# Acp2 (Lysosomal acid phosphatase), Rattus norvegicus [P20611]

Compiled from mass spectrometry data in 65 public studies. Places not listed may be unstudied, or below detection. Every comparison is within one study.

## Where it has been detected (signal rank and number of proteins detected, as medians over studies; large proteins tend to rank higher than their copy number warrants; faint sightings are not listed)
- prefrontal cortex: no. 27 of 64 (1 study)
- amygdala: no. 31 of 76 (1 study)
- hypothalamus: no. 34 of 77 (1 study)
- dorsal striatum: no. 32 of 66 (1 study)
- urine: no. 190 of 1900 (1 study)
- bone marrow mesenchymal stromal cells: no. 830 of 7300 (1 study)
- cerebrospinal fluid: no. 310 of 990 (1 study)
- cultured neuronal cells: no. 870 of 6300 (1 study)
- R28 cells: no. 710 of 4200 (1 study)
- NR8383 cells: no. 840 of 3700 (2 studies, 720 to 970)
- oligodendrocyte precursor cells: no. 930 of 3400 (1 study)
- NR8383 macrophages: no. 610 of 1300 (1 study)
- kidney tubules: no. 1300 of 5900 (1 study)
- Sertoli cells: no. 1400 of 4400 (1 study)
- liver: no. 1200 of 3300 (13 studies, middle half 1000 to 1200)
- atrial cardiomyocytes: no. 1400 of 4400 (1 study)
- INS-1E cells: no. 1700 of 6300 (2 studies, 1600 to 1800)
- kidney: no. 1400 of 4000 (6 studies, 820 to 2000)
- primary hepatocytes: no. 1000 of 2200 (1 study)
- INS-1 832/13 cells: no. 1400 of 3200 (1 study)
- cardiomyocyte-neuron co-culture: no. 1200 of 2500 (1 study)
- glomerulus: no. 2000 of 6200 (1 study)
- spleen: no. 1300 of 2600 (1 study)
- cardiomyocytes: no. 1600 of 4000 (3 studies, 1200 to 2200)
- cardiac fibroblasts: no. 1400 of 2800 (1 study)
- neurointermediate lobe of pituitary: no. 2300 of 7400 (2 studies, 1900 to 2700)
- spinal cord: no. 2200 of 5500 (4 studies, 1300 to 4000)
- spermatocytes: no. 2000 of 4300 (1 study)
- astrocytes: no. 1900 of 3700 (1 study)
- PC12 cells: no. 1900 of 3700 (2 studies, 1700 to 2100)
- spermatids: no. 2100 of 4200 (1 study)
- thymus: no. 2000 of 3800 (1 study)
- testis: no. 1800 of 2800 (1 study)
- frontal cortex: no. 2600 of 5800 (2 studies, 2600 to 2700)
- cortical neurons: no. 2400 of 4700 (1 study)
- lateral septum: no. 2300 of 3800 (1 study)
- INS-1 cells: no. 2700 of 5000 (1 study)
- prostate: no. 2500 of 3900 (1 study)
- lung: no. 3500 of 7600 (2 studies, 3100 to 3800)
- hippocampus: no. 3700 of 8000 (3 studies, 3400 to 4100)
- heart: no. 3000 of 5300 (2 studies, 2900 to 3100)
- submandibular gland: no. 2900 of 4700 (1 study)
- nucleus accumbens: no. 3100 of 4600 (3 studies, 39 to 5100)
- right atrium: no. 3700 of 5700 (1 study)
- left atrium: no. 3700 of 5600 (1 study)
- heart primordium: no. 4200 of 7200 (1 study)
- primitive heart tube: no. 4500 of 7100 (1 study)

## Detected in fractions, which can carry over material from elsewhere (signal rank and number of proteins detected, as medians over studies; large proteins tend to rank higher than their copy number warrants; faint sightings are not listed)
- liver, microsomes: no. 770 of 5400 (1 study)
- INS-1E cells, membranes: no. 1300 of 9300 (1 study)
- INS-1E cells, nucleus: no. 2500 of 9300 (1 study)

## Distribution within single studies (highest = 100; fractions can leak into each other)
- kidney 100, lung 44, testis 30
- fractions of INS-1E cells: membranes 100, whole 73, nucleus 43, cytoplasm 4

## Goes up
- 3D spheroid culture vs 2D monolayer culture [primary cells from DMBA-induced mammary tumours of female Wistar rats, expanded in culture]: 2-fold (n=5)

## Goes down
- 7-day myotubes vs undifferentiated myoblasts [membrane-enriched fraction of rat L6 myoblast cell line differentiated into myotubes]: 1.4-fold (n=3)

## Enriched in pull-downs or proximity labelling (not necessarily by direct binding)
- UV crosslinking vs no UV, after pacSph labelling [streptavidin pull-downs of pacSph-labelled sphingolipid-protein complexes from Sgpl1-knockout rat Ins1E cells]: 7.6-fold (n=4, technical repeats)

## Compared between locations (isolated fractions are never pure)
- cytoplasm vs total lysate [Rattus norvegicus INS-1E cells]: 25-fold lower (n=3)
- nucleus vs total lysate [Rattus norvegicus INS-1E cells]: 1.6-fold lower (n=3)
- kidney vs lung [Rattus norvegicus]: 3.4-fold higher (n=8, technical repeats)
- liver vs brain [Rattus norvegicus]: 6.5-fold higher (n=8, technical repeats)
- lung vs kidney [Rattus norvegicus]: 2.4-fold lower (n=4)
- testis vs liver, both fresh frozen [Rattus norvegicus]: 2.6-fold lower (n=4)
- testis vs kidney [Rattus norvegicus]: 3.2-fold lower (n=4)
- testis vs liver [Rattus norvegicus]: 3.3-fold lower (n=3)